## Pro-fibrotic versus bFGF-maintained matrix from human iPSC-derived cardiac fibroblasts (rows 1–203 of 610)

Human iPSC-derived cardiac fibroblasts were cultured for a week either with basic fibroblast growth factor (bFGF), which holds them in a non-activated fibroblast state, or without it at higher seeding density, which lets endogenous TGF-β signalling turn them into contractile myofibroblasts. The matrix each culture laid down was isolated by decellularization and compared. Seeding density and bFGF both differ between the two conditions.

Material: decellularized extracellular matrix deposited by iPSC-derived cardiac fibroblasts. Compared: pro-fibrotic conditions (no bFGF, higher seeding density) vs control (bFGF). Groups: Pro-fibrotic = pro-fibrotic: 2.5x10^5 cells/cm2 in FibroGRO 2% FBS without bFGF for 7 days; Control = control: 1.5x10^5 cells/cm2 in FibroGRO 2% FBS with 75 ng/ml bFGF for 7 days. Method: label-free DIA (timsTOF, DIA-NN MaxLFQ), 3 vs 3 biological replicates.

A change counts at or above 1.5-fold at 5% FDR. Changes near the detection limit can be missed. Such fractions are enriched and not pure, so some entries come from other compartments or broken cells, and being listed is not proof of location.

Of 5409 proteins tested, 383 were higher and 227 lower in “Pro-fibrotic” than in “Control”.

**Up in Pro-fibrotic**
gene	protein_name	fold
TINAGL1	Tubulointerstitial nephritis antigen-like	96x
CNN1	Calponin-1	43x
ELN	Elastin	33x
CRYAB	Alpha-crystallin B chain	18x
ACTG2/ACTA1	Actin, gamma-enteric smooth muscle	16x
SYNPO	Synaptopodin	16x
MYL4	Myosin light chain 4	14x
LMCD1	LIM and cysteine-rich domains protein 1	13x
POSTN	Periostin	13x
LMOD1	Leiomodin-1	13x
ITGA1	Integrin alpha-1	12x
IGFBP3	Insulin-like growth factor-binding protein 3	11x
ACTA1	Actin, alpha skeletal muscle	11x
FILIP1L	Filamin A-interacting protein 1-like	10x
SYNPO2	Synaptopodin-2	9.9x
SMTN	Smoothelin	9.3x
TES	Testin	9.2x
PALLD	Palladin	9x
ACTN1	Alpha-actinin-1	8.6x
POTEJ/ACTB/ACTG1/…	POTE ankyrin domain family member J	8.6x
MFAP5	Microfibrillar-associated protein 5	8.6x
ADAM12	Disintegrin and metalloproteinase domain-containing protein 12	8.4x
LIMS2	LIM and senescent cell antigen-like-containing domain protein 2	7.8x
COL11A1	Collagen alpha-1(XI) chain	7.7x
PARP12	Protein mono-ADP-ribosyltransferase PARP12	7.5x
ISG15	Ubiquitin-like protein ISG15	7.5x
PSAPL1	Proactivator polypeptide-like 1	7.5x
AMIGO2	Amphoterin-induced protein 2	7.3x
GDF6	Growth/differentiation factor 6	7.3x
FHL2	Four and a half LIM domains protein 2	7.1x
FBLN5	Fibulin-5	7.1x
STK38L	Serine/threonine-protein kinase 38-like	7x
POTEKP	Putative beta-actin-like protein 3	6.7x
FHL3	Four and a half LIM domains protein 3	6.7x
DAPK3	Death-associated protein kinase 3	6.5x
THBS2	Thrombospondin-2	6.3x
PPME1	Protein phosphatase methylesterase 1	6.3x
PDLIM3	PDZ and LIM domain protein 3	6.3x
TNS1	Tensin-1	6.3x
FBLIM1	Filamin-binding LIM protein 1	6.2x
SPARC	SPARC	6.1x
SYNM	Synemin	6.1x
DES	Desmin	6x
PDGFC	Platelet-derived growth factor C	5.9x
DNMT3A	DNA (cytosine-5)-methyltransferase 3A	5.9x
PDGFA	Platelet-derived growth factor subunit A	5.7x
PDLIM1	PDZ and LIM domain protein 1	5.7x
PTHLH	Parathyroid hormone-related protein	5.6x
IRAG1	Inositol 1,4,5-triphosphate receptor associated 1	5.6x
TGFB2	Transforming growth factor beta-2 proprotein	5.6x
IGDCC4	Immunoglobulin superfamily DCC subclass member 4	5.5x
TAGLN	Transgelin	5.5x
COL4A1	Collagen alpha-1(IV) chain	5.4x
DCN	Decorin	5.4x
SPECC1	Cytospin-B	5.4x
VCL	Vinculin	5.4x
ACTBL2	Beta-actin-like protein 2	5.3x
ACTN4	Alpha-actinin-4	5.2x
FSTL3	Follistatin-related protein 3	5.2x
TRPC4	Short transient receptor potential channel 4	5.1x
CLEC3B	Tetranectin	5.1x
PLEKHG3	Pleckstrin homology domain-containing family G member 3	5.1x
IGFBP7	Insulin-like growth factor-binding protein 7	5.1x
SORBS2	Sorbin and SH3 domain-containing protein 2	5x
FLNC	Filamin-C	5x
ZSCAN9	Zinc finger and SCAN domain-containing protein 9	5x
FLNB	Filamin-B	4.9x
LUZP1	Leucine zipper protein 1	4.9x
COL5A1	Collagen alpha-1(V) chain	4.9x
SPON1	Spondin-1	4.9x
IGFBP2	Insulin-like growth factor-binding protein 2	4.8x
S100A9	Protein S100-A9	4.8x
PDLIM4	PDZ and LIM domain protein 4	4.8x
NUDT5	ADP-sugar pyrophosphatase	4.8x
TGFB1I1	Transforming growth factor beta-1-induced transcript 1 protein	4.6x
PCDH10	Protocadherin-10	4.6x
AZGP1	Zinc-alpha-2-glycoprotein	4.5x
NLN	Neurolysin, mitochondrial	4.5x
FLNA	Filamin-A	4.5x
CTSD	Cathepsin D	4.5x
CKAP2	Cytoskeleton-associated protein 2	4.5x
FHL1	Four and a half LIM domains protein 1	4.4x
MFGE8	Lactadherin	4.4x
DSP	Desmoplakin	4.4x
SERPINB7	Serpin B7	4.4x
SLC1A4	Neutral amino acid transporter A	4.3x
GSDMA	Gasdermin-A	4.3x
TMEM63A	Mechanosensitive cation channel TMEM63A	4.2x
CDK6	Cyclin-dependent kinase 6	4.2x
GSTA5	Glutathione S-transferase A5	4.2x
FBP1	Fructose-1,6-bisphosphatase 1	4.2x
GBP1	Guanylate-binding protein 1	4.2x
BLMH	Bleomycin hydrolase	4.2x

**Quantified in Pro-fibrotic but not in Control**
gene	protein_name	replicates_detected
EFHD1	EF-hand domain-containing protein D1	3/3
IFI44	Interferon-induced protein 44	3/3
LCN2	Neutrophil gelatinase-associated lipocalin	3/3

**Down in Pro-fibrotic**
gene	name	fold
MMP1	Interstitial collagenase	8.1x
NUDT1	Oxidized purine nucleoside triphosphate hydrolase	7.3x
CREB1	Cyclic AMP-responsive element-binding protein 1	6.8x
CLDN11	Claudin-11	6.5x
HMGA1	High mobility group protein HMG-I/HMG-Y	6.3x
CDCP1	CUB domain-containing protein 1	5.6x
FUT8	Alpha-(1,6)-fucosyltransferase	5.3x
PRRX1/PRRX2	Paired mesoderm homeobox protein 1	4.8x
ATP5MJ	ATP synthase F(0) complex subunit j, mitochondrial	4.6x
HMGA2	High mobility group protein HMGI-C	4.5x
NELFE	Negative elongation factor E	4.4x
NR2F2	COUP transcription factor 2	4.4x
EBF2	Transcription factor COE2	4.4x
TMEM35A	Novel acetylcholine receptor chaperone	4.3x
SH3KBP1	SH3 domain-containing kinase-binding protein 1	4.1x
SEPTIN8	Septin-8	4.1x
BTBD2	BTB/POZ domain-containing protein 2	3.9x
HMGB2	High mobility group protein B2	3.9x
UGCG	Ceramide glucosyltransferase	3.9x
SCD	Stearoyl-CoA desaturase	3.8x
FDFT1	Squalene synthase	3.8x
ZDHHC13	Palmitoyltransferase ZDHHC13	3.7x
YY1	Transcriptional repressor protein YY1	3.7x
ERG28	Ergosterol biosynthetic protein 28 homolog	3.7x
DTD1	D-aminoacyl-tRNA deacylase 1	3.5x
SDC1	Syndecan-1	3.5x
CEP170	Centrosomal protein of 170 kDa	3.4x
HMGN2	Non-histone chromosomal protein HMG-17	3.4x
TGFBR2	TGF-beta receptor type-2	3.4x
TMA7	Translation machinery-associated protein 7	3.4x
PARL	Presenilin-associated rhomboid-like protein, mitochondrial	3.3x
HMGB1	High mobility group protein B1	3.3x
NCAPG	Condensin complex subunit 3	3.3x
YME1L1	ATP-dependent zinc metalloprotease YME1L1	3.3x
DYNLRB1	Dynein light chain roadblock-type 1	3.2x
PDAP1	28 kDa heat- and acid-stable phosphoprotein	3.2x
NDUFB8	NADH dehydrogenase [ubiquinone] 1 beta subcomplex subunit 8, mitochondrial	3.1x
BRD3	Bromodomain-containing protein 3	3.1x
HPF1	Histone PARylation factor 1	3.1x
SPRY4	Protein sprouty homolog 4	3.1x
SEPTIN10	Septin-10	3.1x
SERBP1	SERPINE1 mRNA-binding protein 1	3x
MRPL3	Large ribosomal subunit protein uL3m	3x
ELP2	Elongator complex protein 2	3x
TMEM11	Transmembrane protein 11, mitochondrial	3x
MSMO1	Methylsterol monooxygenase 1	2.9x
SEPTIN6/SEPTIN11	Septin-6	2.9x
TOMM40	Mitochondrial import receptor subunit TOM40 homolog	2.9x
ATP6V0A2	V-type proton ATPase 116 kDa subunit a 2	2.8x
SEPTIN9	Septin-9	2.8x
GOLGB1	Golgin subfamily B member 1	2.8x
FAR1	Fatty acyl-CoA reductase 1	2.7x
AKAP12	A-kinase anchor protein 12	2.7x
MGST1	Microsomal glutathione S-transferase 1	2.7x
FSD1	Fibronectin type III and SPRY domain-containing protein 1	2.7x
IRF2BPL	Probable E3 ubiquitin-protein ligase IRF2BPL	2.7x
SNRPC	U1 small nuclear ribonucleoprotein C	2.7x
TCEA1	Transcription elongation factor A protein 1	2.7x
AK5	Adenylate kinase isoenzyme 5	2.7x
CLIP2	CAP-Gly domain-containing linker protein 2	2.6x
FKBP8	Peptidyl-prolyl cis-trans isomerase FKBP8	2.6x
VDAC3	Non-selective voltage-gated ion channel VDAC3	2.6x
OCIAD1	OCIA domain-containing protein 1	2.6x
SNTB1	Beta-1-syntrophin	2.6x
BRD4	Bromodomain-containing protein 4	2.6x
NCAPD2	Condensin complex subunit 1	2.6x
TPP2	Tripeptidyl-peptidase 2	2.6x
EIF3G	Eukaryotic translation initiation factor 3 subunit G	2.6x
MEF2D	Myocyte-specific enhancer factor 2D	2.6x
TOP1	DNA topoisomerase 1	2.6x
SH3BP1	SH3 domain-binding protein 1	2.6x
SEPTIN7	Septin-7	2.5x
HMGB3	High mobility group protein B3	2.5x
RB1	Retinoblastoma-associated protein	2.5x
MAP1B	Microtubule-associated protein 1B	2.5x
KTN1	Kinectin	2.5x
CAPG	Macrophage-capping protein	2.5x
UHRF1	E3 ubiquitin-protein ligase UHRF1	2.5x
SEPTIN2	Septin-2	2.5x
FAM162A	Protein FAM162A	2.5x
KIAA2013	Uncharacterized protein KIAA2013	2.4x
GNG2	Guanine nucleotide-binding protein G(I)/G(S)/G(O) subunit gamma-2	2.4x
CAST	Calpastatin	2.4x
GOLIM4	Golgi integral membrane protein 4	2.4x
SEMA7A	Semaphorin-7A	2.4x
DOCK10	Dedicator of cytokinesis protein 10	2.4x
EIF4B	Eukaryotic translation initiation factor 4B	2.4x
SPATS2L	SPATS2-like protein	2.4x
CARD19	Caspase recruitment domain-containing protein 19	2.4x
CHLSN	Protein cholesin	2.4x
FASN	Fatty acid synthase	2.4x
ALDOC	Fructose-bisphosphate aldolase C	2.4x

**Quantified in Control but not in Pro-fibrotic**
symbol	name	replicates_detected
MCUR1	Mitochondrial calcium uniporter regulator 1	3/3
KHDC4	KH homology domain-containing protein 4	3/3
COLEC10	Collectin-10	3/3
BLTP2	Bridge-like lipid transfer protein family member 2	3/3
LRRC8C	Volume-regulated anion channel subunit LRRC8C	3/3
CEBPD	CCAAT/enhancer-binding protein delta	3/3
CTSK	Cathepsin K	3/3
HOXB6	Homeobox protein Hox-B6	3/3
LSAMP	Limbic system-associated membrane protein	3/3
CD2BP2	CD2 antigen cytoplasmic tail-binding protein 2	3/3
TBX2	T-box transcription factor TBX2	3/3
METTL9	Protein-L-histidine N-pros-methyltransferase	3/3
RNASEH2C	Ribonuclease H2 subunit C	3/3
ABI3	ABI gene family member 3	3/3
DLGAP5	Disks large-associated protein 5	3/3

The matrix from activated cultures gains a strong smooth-muscle-like contractile set (ACTG2, calponin-1, leiomodin-1, smoothelin, synaptopodin-2, palladin) alongside elastin, periostin, MFAP5, collagen XI and ADAM12, all classic myofibroblast and fibrotic matrix markers. Reduced proteins include the collagenase MMP1, the fibroblast transcription factors PRRX1, EBF2 and NR2F2, and the proliferation-linked HMGA1, HMGA2 and HMGB2, consistent with loss of bFGF-driven growth. Because decellularized matrix retains cell remnants, intracellular changes reflect the cells that made it as well as the matrix itself.